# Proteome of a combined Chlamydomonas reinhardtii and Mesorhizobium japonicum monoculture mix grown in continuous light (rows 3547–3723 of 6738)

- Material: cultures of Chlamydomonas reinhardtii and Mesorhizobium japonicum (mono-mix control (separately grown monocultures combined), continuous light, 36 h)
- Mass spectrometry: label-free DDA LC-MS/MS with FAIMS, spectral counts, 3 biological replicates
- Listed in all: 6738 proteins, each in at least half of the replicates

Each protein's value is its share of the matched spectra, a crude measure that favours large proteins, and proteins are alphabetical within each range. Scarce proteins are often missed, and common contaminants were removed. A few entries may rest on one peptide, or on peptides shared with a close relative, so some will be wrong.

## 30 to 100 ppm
- bpt (Aspartate/glutamate leucyltransferase) from Mesorhizobium japonicum
- CHLRE_01g007651v5 (TRUD domain-containing protein) from Chlamydomonas reinhardtii
- CHLRE_01g007850v5 (Uncharacterized protein) from Chlamydomonas reinhardtii
- CHLRE_01g013300v5 (Protease Do-like PDZ domain-containing protein) from Chlamydomonas reinhardtii
- CHLRE_01g014300v5 (Uncharacterized protein) from Chlamydomonas reinhardtii
- CHLRE_01g019600v5 (Uncharacterized protein) from Chlamydomonas reinhardtii
- CHLRE_01g021650v5 (Uncharacterized protein) from Chlamydomonas reinhardtii
- CHLRE_01g022600v5 (Sulfotransferase) from Chlamydomonas reinhardtii
- CHLRE_01g024100v5 (LysM domain-containing protein) from Chlamydomonas reinhardtii
- CHLRE_01g024200v5 (RRM domain-containing protein) from Chlamydomonas reinhardtii
- CHLRE_01g024400v5 (Trafficking protein particle complex subunit 8) from Chlamydomonas reinhardtii
- CHLRE_01g028450v5 (Radical SAM core domain-containing protein) from Chlamydomonas reinhardtii
- CHLRE_01g032150v5 (Uncharacterized protein) from Chlamydomonas reinhardtii
- CHLRE_01g040300v5 (catechol O-methyltransferase) from Chlamydomonas reinhardtii
- CHLRE_01g042850v5 (Cytochrome b5 heme-binding domain-containing protein) from Chlamydomonas reinhardtii
- CHLRE_01g042900v5 (rRNA adenine N(6)-methyltransferase) from Chlamydomonas reinhardtii
- CHLRE_01g049000v5 (4a-hydroxytetrahydrobiopterin dehydratase) from Chlamydomonas reinhardtii
- CHLRE_01g055000v5 (Nudix hydrolase domain-containing protein) from Chlamydomonas reinhardtii
- CHLRE_02g076200v5 (Alpha-aminoacylpeptide hydrolase) from Chlamydomonas reinhardtii
- CHLRE_02g077700v5 (Rab-GAP TBC domain-containing protein) from Chlamydomonas reinhardtii
- CHLRE_02g077750v5 (Flagellar associated protein) from Chlamydomonas reinhardtii
- CHLRE_02g087150v5 (Uncharacterized protein) from Chlamydomonas reinhardtii
- CHLRE_02g095074v5 (Uncharacterized protein) from Chlamydomonas reinhardtii
- CHLRE_02g103350v5 (Amidase domain-containing protein) from Chlamydomonas reinhardtii
- CHLRE_02g110500v5 (K Homology domain-containing protein) from Chlamydomonas reinhardtii
- CHLRE_02g111300v5 (HNH nuclease domain-containing protein) from Chlamydomonas reinhardtii
- CHLRE_02g112150v5 (Phospholipase B-like) from Chlamydomonas reinhardtii
- CHLRE_02g116950v5 (Histone deacetylase domain-containing protein) from Chlamydomonas reinhardtii
- CHLRE_02g142266v5 (CYP97A5) from Chlamydomonas reinhardtii
- CHLRE_02g144800v5 (amino-acid N-acetyltransferase) from Chlamydomonas reinhardtii
- CHLRE_02g146000v5 (Uncharacterized protein) from Chlamydomonas reinhardtii
- CHLRE_02g147100v5 (Uncharacterized protein) from Chlamydomonas reinhardtii
- CHLRE_03g143907v5 (Histone acetyltransferase) from Chlamydomonas reinhardtii
- CHLRE_03g152450v5 (FHA domain-containing protein) from Chlamydomonas reinhardtii
- CHLRE_03g152950v5 (Pseudouridine synthase I TruA alpha/beta domain-containing protein) from Chlamydomonas reinhardtii
- CHLRE_03g163150v5 (ShKT domain-containing protein) from Chlamydomonas reinhardtii
- CHLRE_03g164950v5 (RRM domain-containing protein) from Chlamydomonas reinhardtii
- CHLRE_03g169700v5 (CR004 protein) from Chlamydomonas reinhardtii
- CHLRE_03g175000v5 (Exosome complex component RRP45) from Chlamydomonas reinhardtii
- CHLRE_03g178100v5 (Flagellar associated protein) from Chlamydomonas reinhardtii
- CHLRE_03g178300v5 (Pre-mRNA-splicing factor 38) from Chlamydomonas reinhardtii
- CHLRE_03g184300v5 (Rhodanese domain-containing protein) from Chlamydomonas reinhardtii
- CHLRE_03g188550v5 (ATP-dependent RNA helicase) from Chlamydomonas reinhardtii
- CHLRE_03g194250v5 (Ubiquitin carboxyl-terminal hydrolase) from Chlamydomonas reinhardtii
- CHLRE_03g195450v5 (Uncharacterized protein) from Chlamydomonas reinhardtii
- CHLRE_03g197750v5 (Glutathione peroxidase) from Chlamydomonas reinhardtii
- CHLRE_03g205550v5 (Uncharacterized protein) from Chlamydomonas reinhardtii
- CHLRE_04g221050v5 (Protein ENHANCED DISEASE RESISTANCE 2 C-terminal domain-containing protein) from Chlamydomonas reinhardtii
- CHLRE_04g221250v5 (Uncharacterized protein) from Chlamydomonas reinhardtii
- CHLRE_04g224700v5 (Uncharacterized protein) from Chlamydomonas reinhardtii
- CHLRE_04g230144v5 (serine C-palmitoyltransferase) from Chlamydomonas reinhardtii
- CHLRE_06g257650v5 (peptide-methionine (S)-S-oxide reductase) from Chlamydomonas reinhardtii
- CHLRE_06g258150v5 (Uncharacterized protein) from Chlamydomonas reinhardtii
- CHLRE_06g266900v5 (Uncharacterized protein) from Chlamydomonas reinhardtii
- CHLRE_06g270600v5 (Uncharacterized protein) from Chlamydomonas reinhardtii
- CHLRE_06g271900v5 (EF-hand domain-containing protein) from Chlamydomonas reinhardtii
- CHLRE_06g278098v5 (Uncharacterized protein) from Chlamydomonas reinhardtii
- CHLRE_06g278900v5 (Uncharacterized protein) from Chlamydomonas reinhardtii
- CHLRE_06g283200v5 (SET domain-containing protein) from Chlamydomonas reinhardtii
- CHLRE_06g283300v5 (Uncharacterized protein) from Chlamydomonas reinhardtii
- CHLRE_06g291850v5 (Uncharacterized protein) from Chlamydomonas reinhardtii
- CHLRE_06g292000v5 (VHS domain-containing protein) from Chlamydomonas reinhardtii
- CHLRE_06g292100v5 (Uncharacterized protein) from Chlamydomonas reinhardtii
- CHLRE_06g297300v5 (Uncharacterized protein) from Chlamydomonas reinhardtii
- CHLRE_07g312050v5 (FAD dependent oxidoreductase domain-containing protein) from Chlamydomonas reinhardtii
- CHLRE_07g313185v5 (RNA polymerase Rpb4/RPC9 core domain-containing protein) from Chlamydomonas reinhardtii
- CHLRE_07g319950v5 (Uncharacterized protein) from Chlamydomonas reinhardtii
- CHLRE_07g323100v5 (non-specific serine/threonine protein kinase) from Chlamydomonas reinhardtii
- CHLRE_07g324550v5 (Putative D-lactate dehydrogenase) from Chlamydomonas reinhardtii
- CHLRE_07g329000v5 (Uncharacterized protein) from Chlamydomonas reinhardtii
- CHLRE_07g342200v5 (Uncharacterized protein) from Chlamydomonas reinhardtii
- CHLRE_08g358539v5 (Activator of Hsp90 ATPase AHSA1-like N-terminal domain-containing protein) from Chlamydomonas reinhardtii
- CHLRE_08g358900v5 (Hypoxanthine phosphoribosyltransferase) from Chlamydomonas reinhardtii
- CHLRE_08g362500v5 (Nuclear condensin complex subunit 3 C-terminal domain-containing protein) from Chlamydomonas reinhardtii
- CHLRE_08g367350v5 (SET domain-containing protein) from Chlamydomonas reinhardtii
- CHLRE_08g378200v5 (NAD(P)H-hydrate epimerase) from Chlamydomonas reinhardtii
- CHLRE_08g385500v5 (Alpha-amylase) from Chlamydomonas reinhardtii
- CHLRE_09g387134v5 (Uncharacterized protein) from Chlamydomonas reinhardtii
- CHLRE_09g388097v5 (Bacterial surface antigen (D15) domain-containing protein) from Chlamydomonas reinhardtii
- CHLRE_09g390400v5 (Uncharacterized protein) from Chlamydomonas reinhardtii
- CHLRE_09g392750v5 (Oxysterol binding protein) from Chlamydomonas reinhardtii
- CHLRE_09g393050v5 (type I protein arginine methyltransferase) from Chlamydomonas reinhardtii
- CHLRE_09g396500v5 (Sucrose phosphatase-like domain-containing protein) from Chlamydomonas reinhardtii
- CHLRE_09g396950v5 (Major facilitator superfamily (MFS) profile domain-containing protein) from Chlamydomonas reinhardtii
- CHLRE_09g399550v5 (U-box domain-containing protein) from Chlamydomonas reinhardtii
- CHLRE_09g401997v5 (6-phosphogluconate dehydrogenase) from Chlamydomonas reinhardtii
- CHLRE_09g403034v5 (Isochorismatase-like domain-containing protein) from Chlamydomonas reinhardtii
- CHLRE_09g406416v5 (Uncharacterized protein) from Chlamydomonas reinhardtii
- CHLRE_09g412350v5 (Fe2OG dioxygenase domain-containing protein) from Chlamydomonas reinhardtii
- CHLRE_10g428664v5 (Uncharacterized protein) from Chlamydomonas reinhardtii
- CHLRE_10g430450v5 (ACT domain-containing protein) from Chlamydomonas reinhardtii
- CHLRE_10g431950v5 (Protein kinase domain-containing protein) from Chlamydomonas reinhardtii
- CHLRE_10g455300v5 (Small nuclear ribonucleoprotein Sm D3) from Chlamydomonas reinhardtii
- CHLRE_10g464050v5 (Uncharacterized protein) from Chlamydomonas reinhardtii
- CHLRE_11g467702v5 (Small ribosomal subunit protein uS3 C-terminal domain-containing protein) from Chlamydomonas reinhardtii
- CHLRE_11g467739v5 (TRAF3-interacting protein 1) from Chlamydomonas reinhardtii
- CHLRE_11g468377v5 (Uncharacterized protein) from Chlamydomonas reinhardtii
- CHLRE_11g477800v5 (Histone deacetylase domain-containing protein) from Chlamydomonas reinhardtii
- CHLRE_12g485550v5 (hydroxymethylglutaryl-CoA lyase) from Chlamydomonas reinhardtii
- CHLRE_12g486050v5 (Uncharacterized protein) from Chlamydomonas reinhardtii
- CHLRE_12g491500v5 (NEDD8-activating enzyme E1 catalytic subunit) from Chlamydomonas reinhardtii
- CHLRE_12g492700v5 (FAS1 domain-containing protein) from Chlamydomonas reinhardtii
- CHLRE_12g494800v5 (Uncharacterized protein) from Chlamydomonas reinhardtii
- CHLRE_12g512550v5 (Uncharacterized protein) from Chlamydomonas reinhardtii
- CHLRE_12g519950v5 (adenylate kinase) from Chlamydomonas reinhardtii
- CHLRE_12g527150v5 (DUF1963 domain-containing protein) from Chlamydomonas reinhardtii
- CHLRE_12g536000v5 (Phospholipid-transporting ATPase) from Chlamydomonas reinhardtii
- CHLRE_12g544400v5 (non-specific serine/threonine protein kinase) from Chlamydomonas reinhardtii
- CHLRE_12g547100v5 (Methyltransferase type 11 domain-containing protein) from Chlamydomonas reinhardtii
- CHLRE_12g547651v5 (Uncharacterized protein) from Chlamydomonas reinhardtii
- CHLRE_12g549300v5 (Putative aquaporin) from Chlamydomonas reinhardtii
- CHLRE_13g579950v5 (ER membrane protein complex subunit 2) from Chlamydomonas reinhardtii
- CHLRE_13g581400v5 (ADP,ATP carrier protein) from Chlamydomonas reinhardtii
- CHLRE_13g588310v5 (Uncharacterized protein) from Chlamydomonas reinhardtii
- CHLRE_13g606800v5 (DUF218 domain-containing protein) from Chlamydomonas reinhardtii
- CHLRE_14g609400v5 (Peptide-methionine (S)-S-oxide reductase) from Chlamydomonas reinhardtii
- CHLRE_14g612800v5 (Uncharacterized protein) from Chlamydomonas reinhardtii
- CHLRE_14g621300v5 (Luc7-like protein) from Chlamydomonas reinhardtii
- CHLRE_14g633550v5 (SCP2 domain-containing protein) from Chlamydomonas reinhardtii
- CHLRE_15g641250v5 (EF-hand domain-containing protein) from Chlamydomonas reinhardtii
- CHLRE_16g650800v5 (Mitochondrial import inner membrane translocase subunit) from Chlamydomonas reinhardtii
- CHLRE_16g659400v5 (non-specific serine/threonine protein kinase) from Chlamydomonas reinhardtii
- CHLRE_16g664700v5 (SURF1-like protein) from Chlamydomonas reinhardtii
- CHLRE_16g671000v5 (FAD/NAD(P)-binding domain-containing protein) from Chlamydomonas reinhardtii
- CHLRE_16g674000v5 (Uncharacterized protein) from Chlamydomonas reinhardtii
- CHLRE_16g676450v5 (Uncharacterized protein) from Chlamydomonas reinhardtii
- CHLRE_16g676800v5 (Guanylate cyclase domain-containing protein) from Chlamydomonas reinhardtii
- CHLRE_16g683081v5 (YchJ-like middle NTF2-like domain-containing protein) from Chlamydomonas reinhardtii
- CHLRE_16g690300v5 (PDZ domain-containing protein) from Chlamydomonas reinhardtii
- CHLRE_16g693203v5 (ABC transporter domain-containing protein) from Chlamydomonas reinhardtii
- CHLRE_16g693601v5 (Hydroxyproline-rich cell wall protein) from Chlamydomonas reinhardtii
- CHLRE_16g695800v5 (CBM20 domain-containing protein) from Chlamydomonas reinhardtii
- CHLRE_17g696300v5 (RING-type E3 ubiquitin transferase) from Chlamydomonas reinhardtii
- CHLRE_17g713900v5 (Target of rapamycin complex subunit LST8) from Chlamydomonas reinhardtii
- CHLRE_17g721650v5 (MEKHLA domain-containing protein) from Chlamydomonas reinhardtii
- CHLRE_17g725750v5 (TROVE domain-containing protein) from Chlamydomonas reinhardtii
- CHLRE_17g734350v5 (Uncharacterized protein) from Chlamydomonas reinhardtii
- CHLRE_17g747847v5 (Uncharacterized protein) from Chlamydomonas reinhardtii
- FAP9 (Intraflagellar transport protein 22) from Chlamydomonas reinhardtii
- hemE (Uroporphyrinogen decarboxylase) from Mesorhizobium japonicum
- hisG (ATP phosphoribosyltransferase) from Mesorhizobium japonicum
- pstB (Phosphate import ATP-binding protein PstB) from Mesorhizobium japonicum
- pyrE1 (Orotate phosphoribosyltransferase 1) from Mesorhizobium japonicum
- rimO (Ribosomal protein uS12 methylthiotransferase RimO) from Mesorhizobium japonicum
- rpsT (Small ribosomal subunit protein bS20) from Mesorhizobium japonicum
- ruvB (Holliday junction branch migration complex subunit RuvB) from Mesorhizobium japonicum
- WP_010909159.1 (universal stress protein) from Mesorhizobium japonicum
- WP_010910122.1 (bifunctional cobalt-precorrin-7 (C(5))-methyltransferase/cobalt-precorrin-6B (C(15))-methyltransferase) from Mesorhizobium japonicum
- WP_010910201.1 (Dyp-type peroxidase) from Mesorhizobium japonicum
- WP_010910381.1 (SMP-30/gluconolactonase/LRE family protein) from Mesorhizobium japonicum
- WP_010910702.1 (RibD family protein) from Mesorhizobium japonicum
- WP_010910903.1 (NAD(P)-dependent oxidoreductase) from Mesorhizobium japonicum
- WP_010911141.1 (DUF4159 domain-containing protein) from Mesorhizobium japonicum
- WP_010911219.1 (hypothetical protein) from Mesorhizobium japonicum
- WP_010911521.1 (SDR family oxidoreductase) from Mesorhizobium japonicum
- WP_010912054.1 (peptidoglycan -binding protein) from Mesorhizobium japonicum
- WP_010912186.1 (peroxidase-related enzyme) from Mesorhizobium japonicum
- WP_010912365.1 (ABC transporter permease) from Mesorhizobium japonicum
- WP_010912400.1 (DEAD/DEAH box helicase) from Mesorhizobium japonicum
- WP_010912466.1 (DNA polymerase III subunit delta) from Mesorhizobium japonicum
- WP_010912804.1 (FGGY-family carbohydrate kinase) from Mesorhizobium japonicum
- WP_010912997.1 (LacI family DNA-binding transcriptional regulator) from Mesorhizobium japonicum
- WP_010913902.1 (MucR family transcriptional regulator) from Mesorhizobium japonicum
- WP_010914038.1 (Fic family protein) from Mesorhizobium japonicum
- WP_010914477.1 (gamma-glutamyltransferase) from Mesorhizobium japonicum
- WP_010914937.1 (dTDP-4-dehydrorhamnose reductase) from Mesorhizobium japonicum
- WP_010915227.1 (ATP-binding cassette domain-containing protein) from Mesorhizobium japonicum
- WP_010915829.1 (DeoR/GlpR family DNA-binding transcription regulator) from Mesorhizobium japonicum
- WP_010915849.1 (hypothetical protein) from Mesorhizobium japonicum
- WP_010916032.1 (dethiobiotin synthase) from Mesorhizobium japonicum
- WP_010916148.1 (PrkA family serine protein kinase) from Mesorhizobium japonicum
- WP_044548267.1 (protein-L-isoaspartate O-methyltransferase) from Mesorhizobium japonicum
- WP_044548309.1 (histidinol-phosphatase) from Mesorhizobium japonicum
- WP_044549996.1 (hypothetical protein) from Mesorhizobium japonicum
- WP_044551549.1 (3'(2'),5'-bisphosphate nucleotidase CysQ) from Mesorhizobium japonicum
- WP_044551630.1 (GAF domain-containing protein) from Mesorhizobium japonicum
- WP_162034363.1 (IclR family transcriptional regulator) from Mesorhizobium japonicum